Mus musculus Atl2, Atlastin-2 (entries 1 to 180 of 361)

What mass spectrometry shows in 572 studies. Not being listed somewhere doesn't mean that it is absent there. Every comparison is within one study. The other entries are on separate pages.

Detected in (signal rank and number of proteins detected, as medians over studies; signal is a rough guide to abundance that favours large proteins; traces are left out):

* rectus femoris muscle | rank 340 of 2700 (1 study)
* quadriceps muscle | rank 380 of 3100 (3 studies, 300 to 400)
* extensor digitorum longus muscle | rank 400 of 3400 (2 studies, 340 to 460)
* gastrocnemius muscle | rank 460 of 3100 (6 studies, 270 to 690)
* late 2-cell embryo | rank 600 of 5200 (2 studies, 570 to 640)
* late 1-cell embryo | rank 660 of 5200 (2 studies, 650 to 670)
* Purkinje cells | rank 520 of 2600 (1 study)
* muscle | rank 640 of 3500 (3 studies, 300 to 680)
* diaphragm | rank 920 of 6100 (1 study)
* reticulocytes | rank 520 of 1900 (1 study)
* skeletal muscle | rank 670 of 3200 (16 studies, middle half 490 to 880)
* soleus muscle | rank 810 of 4500 (6 studies, 650 to 1500)
* MII oocytes | rank 890 of 5200 (3 studies, 650 to 1000)
* triceps brachii muscle | rank 560 of 2000 (1 study)
* flexor digitorum brevis muscle | rank 520 of 1700 (1 study)
* spinal cord stem cell cultures | rank 1200 of 7700 (1 study)
* cultured hippocampal neurons | rank 920 of 4400 (1 study)
* hepatocytes | rank 910 of 3900 (5 studies, 840 to 2100)
* skeletal muscle fibers | rank 650 of 1800 (1 study)
* muscle-tendon junction | rank 900 of 3400 (1 study)
* tibialis anterior muscle | rank 700 of 2000 (3 studies, 370 to 750)
* intestinal smooth muscle | rank 500 of 960 (1 study)
* intestinal epithelial cells | rank 1400 of 7300 (1 study)
* oocytes and preimplantation embryos | rank 860 of 2600 (1 study)
* 4-cell embryo | rank 760 of 2000 (3 studies, 720 to 770)
* MIN6 cells | rank 1300 of 5600 (2 studies)
* N9 microglia | rank 1400 of 6300 (1 study)
* pancreas | rank 1500 of 7000 (3 studies, 1500 to 1600)
* intestinal villus | rank 560 of 1000 (1 study)
* lacrimal gland | rank 680 of 1500 (1 study)
* 2-cell embryo | rank 770 of 1800 (2 studies, 740 to 800)
* Paneth cells (Mus musculus with Salmonella enterica) | rank 1200 of 4600 (1 study)
* gonadal white adipocytes | rank 1600 of 7600 (1 study)
* tendon | rank 1100 of 3600 (1 study)
* intestinal organoids | rank 1300 of 4600 (3 studies, 1200 to 2200)
* nucleus pulposus | rank 1300 of 4300 (1 study)
* intestinal crypt (Paneth cell-enriched) | rank 620 of 1000 (1 study)
* 1-cell embryo | rank 890 of 2000 (2 studies, 860 to 920)
* brown adipose tissue | rank 1400 of 4600 (9 studies, middle half 1200 to 1600)
* subcutaneous adipose tissue | rank 1600 of 6200 (2 studies, 1200 to 2000)
* J774A.1 cells | rank 1600 of 5900 (1 study)
* Neuro-2a cells | rank 1700 of 6900 (3 studies, 890 to 2000)
* primary neurons | rank 2000 of 9200 (1 study)
* bone marrow inflammatory monocytes | rank 1700 of 6700 (1 study)
* liver | rank 1500 of 4800 (83 studies, middle half 1200 to 1700)
* cerebellum | rank 1400 of 4500 (10 studies, middle half 1300 to 1500)
* Th17 cells | rank 1700 of 6000 (1 study)
* 8-cell embryo | rank 1100 of 2400 (3 studies, 860 to 1500)
* Paneth cells | rank 1500 of 4600 (1 study)
* small intestine epithelium | rank 1400 of 4200 (2 studies, 1100 to 1700)
* gastruloids | rank 1600 of 5000 (1 study)
* morula | rank 1500 of 4300 (2 studies, 1300 to 1600)
* epididymal white adipose tissue | rank 1700 of 5500 (4 studies, 520 to 2300)
* thymus | rank 2000 of 7800 (3 studies, 1100 to 3000)
* intestine | rank 2000 of 7600 (3 studies, 1400 to 2700)
* cortical neurons | rank 1600 of 5200 (8 studies, middle half 1400 to 2000)
* GT1-7 cells | rank 1400 of 3700 (1 study)
* fetal liver HSPCs | rank 1400 of 3800 (1 study)
* intestinal crypts | rank 1400 of 3800 (2 studies, 920 to 1900)
* heart left ventricle | rank 1600 of 4600 (4 studies, 1400 to 2300)
* C2C12 myotubes | rank 1700 of 5300 (2 studies, 1400 to 2000)
* NSC-34 cells | rank 1800 of 6300 (1 study)
* superior mesenteric artery | rank 1100 of 2400 (1 study)
* olfactory bulb | rank 1700 of 5200 (2 studies, 1400 to 1900)
* LM3 cells | rank 1800 of 5800 (1 study)
* visceral adipose tissue | rank 1900 of 6300 (2 studies, 1500 to 2300)
* colon epithelium (Mus musculus with Citrobacter rodentium) | rank 1900 of 6300 (1 study)
* gastric epithelial cells | rank 1600 of 4400 (1 study)
* striatum | rank 1800 of 5700 (7 studies, 1400 to 2700)
* Y1 cells | rank 1400 of 3400 (1 study)
* dentate gyrus | rank 1600 of 4700 (1 study)
* embryo | rank 1800 of 5400 (2 studies, 1700 to 1900)
* forebrain excitatory neurons | rank 1700 of 4700 (1 study)
* lung fibroblasts | rank 2100 of 7100 (1 study)
* pancreatic cancer organoids | rank 1800 of 5100 (1 study)
* right atrium | rank 1800 of 5500 (2 studies, 1300 to 2400)
* lymph node fibroblastic reticular cells | rank 1300 of 2800 (1 study)
* hypothalamus | rank 2000 of 6300 (5 studies, 1500 to 3000)
* hippocampal neurons | rank 2100 of 7300 (2 studies, 1800 to 2500)
* left atrium | rank 1800 of 5300 (2 studies, 1200 to 2400)
* ileum | rank 2000 of 6100 (1 study)
* anterior presomitic mesoderm | rank 2200 of 7500 (1 study)
* pancreatic islets | rank 2100 of 7200 (4 studies, 1800 to 2300)
* nucleus accumbens | rank 1900 of 5400 (1 study)
* cerebral microvessels | rank 1200 of 2300 (1 study)
* TtT/GF cells | rank 1200 of 2000 (1 study)
* round spermatids | rank 2000 of 6100 (2 studies, 1900 to 2200)
* primary hepatocytes | rank 1800 of 4900 (2 studies, 1800 to 1900)
* midbrain | rank 1900 of 5100 (1 study)
* corpus callosum | rank 1900 of 5100 (2 studies, 1500 to 2300)
* KP-1 cells | rank 1600 of 3600 (1 study)
* adipose tissue | rank 2200 of 6500 (1 study)
* T cells | rank 2200 of 6800 (2 studies, 2100 to 2300)
* BMA3.1A7 cells | rank 2000 of 5500 (1 study)
* submandibular gland | rank 1700 of 3900 (1 study)
* small intestine | rank 2100 of 6000 (2 studies, 1500 to 2700)
* hematopoietic progenitor cells | rank 2200 of 6600 (1 study)
* metaphase II oocytes | rank 1100 of 1600 (1 study)
* immortalized bone marrow-derived macrophages | rank 2000 of 5700 (2 studies, 1500 to 2600)
* brain | rank 2000 of 5500 (36 studies, middle half 1700 to 2300)
* alveolar type 2 cells | rank 1700 of 3700 (1 study)
* C2C12 cells | rank 2100 of 6100 (2 studies, 2000 to 2200)
* tenocytes | rank 2200 of 6200 (1 study)
* thalamus | rank 2600 of 8800 (1 study)
* proximal colon | rank 2100 of 5900 (1 study)
* mixed forebrain culture | rank 1600 of 3300 (1 study)
* subcutaneous white adipose tissue | rank 2200 of 6100 (3 studies, 1500 to 2200)
* posterior presomitic mesoderm | rank 2400 of 7400 (1 study)
* RAW264.7 cells | rank 2200 of 6200 (1 study)
* thoracic aorta | rank 2500 of 7900 (1 study)
* colon epithelial cells | rank 2000 of 4700 (5 studies, 940 to 2300)
* MH22a cells | rank 2300 of 6300 (1 study)
* testis | rank 2200 of 5900 (7 studies, 2000 to 5000)
* embryonic fibroblasts | rank 2300 of 6400 (21 studies, middle half 2200 to 3000)
* NIH-3T3 cells | rank 2400 of 6800 (3 studies, 2100 to 2500)
* glomeruli | rank 2900 of 9700 (1 study)
* somites | rank 2500 of 7500 (1 study)
* colon (Mus musculus with Citrobacter rodentium) | rank 2000 of 4700 (1 study)
* cortex | rank 1900 of 4200 (3 studies, 1100 to 2100)
* blastocyst | rank 2000 of 4400 (3 studies, 1600 to 2300)
* B16 cells | rank 2200 of 5600 (1 study)
* bone marrow pro/pre-B cells | rank 1900 of 4200 (1 study)
* kidney medullary cells | rank 1900 of 4200 (1 study)
* E0771 cells | rank 2300 of 6000 (1 study)
* MPC3 cells | rank 1500 of 2500 (1 study)
* jejunum | rank 2200 of 5400 (3 studies, 2100 to 3200)
* frontal cortex | rank 2200 of 5400 (2 studies, 1800 to 2600)
* fibroblasts | rank 2400 of 6400 (2 studies, 1400 to 3400)
* kidney tubules | rank 2300 of 6100 (2 studies, 2100 to 2500)
* brain endothelial cells | rank 2000 of 4300 (5 studies, 1900 to 2400)
* cerebral cortex | rank 2100 of 5000 (13 studies, middle half 1800 to 2800)
* cardiac outflow tract | rank 2400 of 6200 (1 study)
* colon | rank 2000 of 4400 (8 studies, middle half 1800 to 2500)
* cortical astrocytes | rank 2400 of 6500 (1 study)
* IMG microglial cells | rank 2700 of 7700 (2 studies, 2200 to 3200)
* induced regulatory T cells | rank 1900 of 3800 (1 study)
* AML12 cells | rank 2300 of 5600 (2 studies, 2200 to 2400)
* distal colon | rank 2400 of 6000 (1 study)
* prefrontal cortex | rank 2300 of 5700 (2 studies, 1800 to 2800)
* neuroblastoma tumor | rank 2800 of 8200 (2 studies, 2200 to 3400)
* embryonic stem cells | rank 2200 of 5000 (25 studies, middle half 1900 to 2400)
* spinal cord macrophages | rank 2800 of 8400 (1 study)
* aorta | rank 2000 of 4200 (2 studies, 2000 to 2100)
* bone marrow-derived macrophages | rank 2500 of 6200 (6 studies, 1900 to 3400)
* head | rank 2400 of 5800 (1 study)
* cortico-hippocampal neurons | rank 1900 of 3800 (1 study)
* macrophages | rank 2300 of 5500 (2 studies, 2200 to 2400)
* heart | rank 2100 of 4500 (19 studies, middle half 1600 to 2600)
* cecum | rank 2000 of 4200 (1 study)
* hippocampus | rank 2200 of 5000 (27 studies, middle half 2000 to 2700)
* pluripotent stem cells | rank 2600 of 7000 (1 study)
* mIMCD-3 cells | rank 2300 of 5100 (2 studies, 1900 to 2600)
* spermatocytes | rank 2700 of 7000 (1 study)
* cardiomyocytes | rank 2400 of 5800 (2 studies, 1700 to 3100)
* sperm | rank 2200 of 4600 (2 studies, 2100 to 2300)
* aortic root | rank 1600 of 2400 (1 study)
* spleen | rank 2900 of 7800 (8 studies, middle half 2200 to 3100)
* gonadal adipose tissue | rank 2700 of 6400 (1 study)
* spermatogonia | rank 2800 of 7300 (1 study)
* pre-B cells | rank 1900 of 3100 (1 study)
* BV-2 cells | rank 2700 of 6200 (3 studies, 2200 to 2800)
* activated B cells | rank 3000 of 7800 (2 studies, 2700 to 3300)
* hippocampal CA pyramidal cell layer | rank 2100 of 3800 (1 study)
* sublingual gland | rank 2100 of 3900 (1 study)
* bEnd.3 cells | rank 2500 of 5600 (1 study)
* blood progenitor cells | rank 3100 of 8300 (1 study)
* astrocytes | rank 2900 of 6800 (2 studies, 2700 to 3000)
* forebrain | rank 3000 of 7600 (1 study)
* cortical neurons (Mus musculus with West Nile virus) | rank 2500 of 4800 (1 study)
* liver endothelial cells | rank 2300 of 4100 (1 study)
* retina | rank 2800 of 6100 (5 studies, 2500 to 4200)
* neural stem cells | rank 2900 of 6500 (2 studies, 2800 to 3000)
* Hepa 1-6 cells | rank 3200 of 7800 (1 study)
* right ventricle | rank 2500 of 4900 (3 studies, 1400 to 2800)
* KPK cells | rank 2200 of 3700 (1 study)
* CGR8 cells | rank 2800 of 6000 (1 study)
* left ventricle | rank 2500 of 4900 (4 studies, 1400 to 3000)
* MEF cells | rank 2600 of 5100 (1 study)
* hippocampal graft (Homo sapiens with Mus musculus) | rank 3200 of 7600 (1 study)
* ventral tegmental area | rank 2100 of 3200 (1 study)